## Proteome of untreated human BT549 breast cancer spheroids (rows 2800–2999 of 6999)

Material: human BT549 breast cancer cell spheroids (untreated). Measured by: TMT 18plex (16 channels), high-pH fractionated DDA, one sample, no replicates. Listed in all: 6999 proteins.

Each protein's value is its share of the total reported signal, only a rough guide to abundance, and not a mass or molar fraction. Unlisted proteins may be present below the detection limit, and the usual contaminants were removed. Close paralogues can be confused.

NBR1 (Next to BRCA1 gene 1 protein): 57 ppm; MRI1 (Methylthioribose-1-phosphate isomerase): 57 ppm; CBS (Cystathionine beta-synthase): 56 ppm; SCO2 (Protein SCO2 homolog, mitochondrial): 56 ppm; EXOSC3 (Exosome complex component RRP40): 56 ppm; RBMS1 (RNA-binding motif, single-stranded-interacting protein 1): 56 ppm; GDAP2 (Ganglioside-induced differentiation-associated protein 2): 56 ppm; ALDH5A1 (Succinate-semialdehyde dehydrogenase, mitochondrial): 56 ppm; PUS7 (Pseudouridylate synthase 7 homolog): 56 ppm; SRC (Proto-oncogene tyrosine-protein kinase Src): 56 ppm; UBXN1 (UBX domain-containing protein 1): 56 ppm.
SEC14L2 (SEC14-like protein 2): 56 ppm; GLTP (Glycolipid transfer protein): 56 ppm; KIAA2013 (Uncharacterized protein KIAA2013): 56 ppm; CTSA (Lysosomal protective protein): 56 ppm; MTCL2 (Microtubule cross-linking factor 2): 56 ppm; NMNAT1 (Nicotinamide/nicotinic acid mononucleotide adenylyltransferase 1): 56 ppm; BCS1L (Mitochondrial chaperone BCS1): 56 ppm; JPT1 (Jupiter microtubule associated homolog 1): 56 ppm; NME2P1 (Putative nucleoside diphosphate kinase): 56 ppm; MAD2L1 (Mitotic spindle assembly checkpoint protein MAD2A): 56 ppm; DTD1 (D-aminoacyl-tRNA deacylase 1): 56 ppm.
NAB2 (NGFI-A-binding protein 2): 56 ppm; INTS3 (Integrator complex subunit 3): 56 ppm; MMS19 (MMS19 nucleotide excision repair protein homolog): 56 ppm; ACSF2 (Medium-chain acyl-CoA ligase ACSF2, mitochondrial): 56 ppm; SREK1 (Splicing regulatory glutamine/lysine-rich protein 1): 56 ppm; ATP9A (Probable phospholipid-transporting ATPase IIA): 56 ppm; KCTD1 (BTB/POZ domain-containing protein KCTD1): 56 ppm; EPG5 (Ectopic P granules protein 5 homolog): 56 ppm; VPS28 (Vacuolar protein sorting-associated protein 28 homolog): 56 ppm; PRORP (Mitochondrial ribonuclease P catalytic subunit): 56 ppm; PSMB2 (Proteasome subunit beta type-2): 56 ppm.
TMEM19 (Transmembrane protein 19): 56 ppm; GTF2E1 (General transcription factor IIE subunit 1): 56 ppm; FAM114A2 (Protein FAM114A2): 56 ppm; CRLF3 (Cytokine receptor-like factor 3): 55 ppm; GALK1 (Galactokinase): 55 ppm; ATG3 (Ubiquitin-like-conjugating enzyme ATG3): 55 ppm; PCID2 (PCI domain-containing protein 2): 55 ppm; GRWD1 (Glutamate-rich WD repeat-containing protein 1): 55 ppm; PURA (Transcriptional activator protein Pur-alpha): 55 ppm; COPE (Coatomer subunit epsilon): 55 ppm; POLR1D (DNA-directed RNA polymerases I and III subunit RPAC2): 55 ppm.
PDCL (Phosducin-like protein): 55 ppm; TOP3A (DNA topoisomerase 3-alpha): 55 ppm; HSPBP1 (Hsp70-binding protein 1): 55 ppm; MACROH2A2 (Core histone macro-H2A.2): 55 ppm; DCTPP1 (dCTP pyrophosphatase 1): 55 ppm; UTP20 (Small subunit processome component 20 homolog): 55 ppm; TSC2 (Tuberin): 55 ppm; ISCU (Iron-sulfur cluster assembly enzyme ISCU): 55 ppm; MORC2 (ATPase MORC2): 55 ppm; BCAT2 (Branched-chain-amino-acid aminotransferase, mitochondrial): 55 ppm; EIF3K (Eukaryotic translation initiation factor 3 subunit K): 55 ppm.
PHF3 (PHD finger protein 3): 55 ppm; NEU1 (Sialidase-1): 55 ppm; PELP1 (Proline-, glutamic acid- and leucine-rich protein 1): 55 ppm; SEC11A (Signal peptidase complex catalytic subunit SEC11A): 55 ppm; GALNS (N-acetylgalactosamine-6-sulfatase): 55 ppm; TUBB2A (Tubulin beta-2A chain): 55 ppm; BTF3L4 (Transcription factor BTF3 homolog 4): 55 ppm; SELENOF (Selenoprotein F): 55 ppm; DOP1B (Protein DOP1B): 55 ppm; SSR1 (Translocon-associated protein subunit alpha): 55 ppm; TMTC3 (Protein O-mannosyl-transferase TMTC3): 55 ppm.
SCYL2 (SCY1-like protein 2): 55 ppm; EIF4E2 (Eukaryotic translation initiation factor 4E type 2): 55 ppm; ARFIP2 (Arfaptin-2): 55 ppm; PPP4R2 (Serine/threonine-protein phosphatase 4 regulatory subunit 2): 55 ppm; NDFIP1 (NEDD4 family-interacting protein 1): 55 ppm; HLA-C (HLA class I histocompatibility antigen, C alpha chain): 55 ppm; BUD31 (Protein BUD31 homolog): 54 ppm; METTL16 (RNA N(6)-adenosine-methyltransferase METTL16): 54 ppm; PDCD6 (Programmed cell death protein 6): 54 ppm; STX8 (Syntaxin-8): 54 ppm; TBCC (Tubulin-specific chaperone C): 54 ppm.
PALLD (Palladin): 54 ppm; GPD1L (Glycerol-3-phosphate dehydrogenase 1-like protein): 54 ppm; CNOT3 (CCR4-NOT transcription complex subunit 3): 54 ppm; MED1 (Mediator of RNA polymerase II transcription subunit 1): 54 ppm; TRAPPC5 (Trafficking protein particle complex subunit 5): 54 ppm; TTYH3 (Protein tweety homolog 3): 54 ppm; TNPO3 (Transportin-3): 54 ppm; NOP16 (Nucleolar protein 16): 54 ppm; EML2 (Echinoderm microtubule-associated protein-like 2): 54 ppm; LSM14B (Protein LSM14 homolog B): 54 ppm; MYO5C (Unconventional myosin-Vc): 54 ppm.
GSK3B (Glycogen synthase kinase-3 beta): 54 ppm; GFPT2 (Glutamine--fructose-6-phosphate aminotransferase [isomerizing] 2): 54 ppm; RABL3 (Rab-like protein 3): 54 ppm; GLYR1 (Cytokine-like nuclear factor N-PAC): 54 ppm; SLC52A2 (Solute carrier family 52, riboflavin transporter, member 2): 54 ppm; ARRB1 (Beta-arrestin-1): 54 ppm; CKS2 (Cyclin-dependent kinases regulatory subunit 2): 54 ppm; P3H3 (Prolyl 3-hydroxylase 3): 54 ppm; PPAT (Amidophosphoribosyltransferase): 54 ppm; MVD (Diphosphomevalonate decarboxylase): 54 ppm; TBC1D4 (TBC1 domain family member 4): 54 ppm.
SHCBP1 (SHC SH2 domain-binding protein 1): 54 ppm; RNF167 (E3 ubiquitin-protein ligase RNF167): 54 ppm; RALGAPB (Ral GTPase-activating protein subunit beta): 54 ppm; MRPL2 (Large ribosomal subunit protein uL2m): 54 ppm; EXOSC7 (Exosome complex component RRP42): 54 ppm; SELENOH (Selenoprotein H): 54 ppm; ARHGAP21 (Rho GTPase-activating protein 21): 54 ppm; SPTLC2 (Serine palmitoyltransferase 2): 54 ppm; BRD3 (Bromodomain-containing protein 3): 54 ppm; PGP (Glycerol-3-phosphate phosphatase): 54 ppm; VTI1A (Vesicle transport through interaction with t-SNAREs homolog 1A): 54 ppm.
SPATS2L (SPATS2-like protein): 54 ppm; LNPK (Endoplasmic reticulum junction formation protein lunapark): 54 ppm; ACSS2 (Acetyl-coenzyme A synthetase, cytoplasmic): 54 ppm; UTP14A (U3 small nucleolar RNA-associated protein 14 homolog A): 53 ppm; TMEM126A (Transmembrane protein 126A): 53 ppm; DDAH1 (N(G),N(G)-dimethylarginine dimethylaminohydrolase 1): 53 ppm; BYSL (Bystin): 53 ppm; NOVA2 (RNA-binding protein Nova-2): 53 ppm; NELFE (Negative elongation factor E): 53 ppm; IRGQ (Immunity-related GTPase family Q protein): 53 ppm; UBXN6 (UBX domain-containing protein 6): 53 ppm.
CCDC51 (Mitochondrial potassium channel): 53 ppm; PFDN1 (Prefoldin subunit 1): 53 ppm; CYB5A (Cytochrome b5): 53 ppm; PGK2 (Phosphoglycerate kinase 2): 53 ppm; BRAT1 (Integrator complex assembly factor BRAT1): 53 ppm; CDYL (Chromodomain Y-like protein): 53 ppm; COASY (Bifunctional coenzyme A synthase): 53 ppm; CDK5RAP2 (CDK5 regulatory subunit-associated protein 2): 53 ppm; SLC38A1 (Sodium-coupled neutral amino acid symporter 1): 53 ppm; ACAA1 (3-ketoacyl-CoA thiolase, peroxisomal): 53 ppm; ENY2 (Transcription and mRNA export factor ENY2): 53 ppm.
KIF15 (Kinesin-like protein KIF15): 53 ppm; MICOS13 (MICOS complex subunit MIC13): 53 ppm; CGGBP1 (CGG triplet repeat-binding protein 1): 53 ppm; MGST3 (Glutathione S-transferase 3, mitochondrial): 53 ppm; MINK1 (Misshapen-like kinase 1): 53 ppm; MAIP1 (m-AAA protease-interacting protein 1, mitochondrial): 53 ppm; NT5DC2 (5'-nucleotidase domain-containing protein 2): 53 ppm; OSGEPL1 (tRNA N6-adenosine threonylcarbamoyltransferase, mitochondrial): 53 ppm; LYAR (Cell growth-regulating nucleolar protein): 53 ppm; SPDL1 (Protein Spindly): 53 ppm; ACY1 (Aminoacylase-1): 53 ppm.
MAPK4 (Mitogen-activated protein kinase 4): 53 ppm; LARP4 (La-related protein 4): 53 ppm; STAT5B (Signal transducer and activator of transcription 5B): 53 ppm; RUSF1 (RUS family member 1): 52 ppm; NUMB (Protein numb homolog): 52 ppm; CD82 (CD82 antigen): 52 ppm; RTN4 (Reticulon-4): 52 ppm; ENSEMBL:ENSBTAP00000032840 ((Bos taurus) similar to apolipoprotein B, partial): 52 ppm; ASPSCR1 (Tether containing UBX domain for GLUT4): 52 ppm; OPA3 (Optic atrophy 3 protein): 52 ppm; COPS7A (COP9 signalosome complex subunit 7a): 52 ppm.
SAP30BP (SAP30-binding protein): 52 ppm; PARD6B (Partitioning defective 6 homolog beta): 52 ppm; MSH3 (DNA mismatch repair protein Msh3): 52 ppm; FBN2 (Fibrillin-2): 52 ppm; MRPL43 (Large ribosomal subunit protein mL43): 52 ppm; MARK2 (Serine/threonine-protein kinase MARK2): 52 ppm; UTP3 (Something about silencing protein 10): 52 ppm; SUPV3L1 (ATP-dependent RNA helicase SUPV3L1, mitochondrial): 52 ppm; DHX37 (Probable ATP-dependent RNA helicase DHX37): 52 ppm; ITM2B (Integral membrane protein 2B): 52 ppm; CYBRD1 (Plasma membrane ascorbate-dependent reductase CYBRD1): 52 ppm.
ENO2 (Gamma-enolase): 52 ppm; DNTTIP2 (Deoxynucleotidyltransferase terminal-interacting protein 2): 52 ppm; APH1A (Gamma-secretase subunit APH-1A): 52 ppm; CHD1L (Chromodomain-helicase-DNA-binding protein 1-like): 52 ppm; FNDC3A (Fibronectin type-III domain-containing protein 3A): 52 ppm; POGLUT1 (Protein O-glucosyltransferase 1): 52 ppm; NFU1 (NFU1 iron-sulfur cluster scaffold homolog, mitochondrial): 52 ppm; MED12 (Mediator of RNA polymerase II transcription subunit 12): 52 ppm; ZFYVE16 (Zinc finger FYVE domain-containing protein 16): 52 ppm; CDC40 (Pre-mRNA-processing factor 17): 52 ppm; LANCL1 (Glutathione S-transferase LANCL1): 52 ppm.
RABIF (Guanine nucleotide exchange factor MSS4): 52 ppm; PRKRA (Interferon-inducible double-stranded RNA-dependent protein kinase activator A): 52 ppm; XRN1 (5'-3' exoribonuclease 1): 52 ppm; DNAJC19 (Mitochondrial import inner membrane translocase subunit TIM14): 52 ppm; DERA (Deoxyribose-phosphate aldolase): 51 ppm; PGRMC2 (Membrane-associated progesterone receptor component 2): 51 ppm; CTTNBP2NL (CTTNBP2 N-terminal-like protein): 51 ppm; GLA (Alpha-galactosidase A): 51 ppm; TRADD (Tumor necrosis factor receptor type 1-associated DEATH domain protein): 51 ppm; NME3 (Nucleoside diphosphate kinase 3): 51 ppm; ARHGEF10 (Rho guanine nucleotide exchange factor 10): 51 ppm.
FNBP4 (Formin-binding protein 4): 51 ppm; LMAN2L (VIP36-like protein): 51 ppm; TIMP2 (Metalloproteinase inhibitor 2): 51 ppm; ATRN (Attractin): 51 ppm; PPP1R9B (Neurabin-2): 51 ppm; TRIM21 (E3 ubiquitin-protein ligase TRIM21): 51 ppm; MRPL49 (Large ribosomal subunit protein mL49): 51 ppm; NUDT9 (ADP-ribose pyrophosphatase, mitochondrial): 51 ppm; NCAM2 (Neural cell adhesion molecule 2): 51 ppm; DDX10 (Probable ATP-dependent RNA helicase DDX10): 51 ppm; POFUT2 (GDP-fucose protein O-fucosyltransferase 2): 51 ppm.
NDUFB9 (NADH dehydrogenase [ubiquinone] 1 beta subcomplex subunit 9): 51 ppm; SCAMP4 (Secretory carrier-associated membrane protein 4): 51 ppm.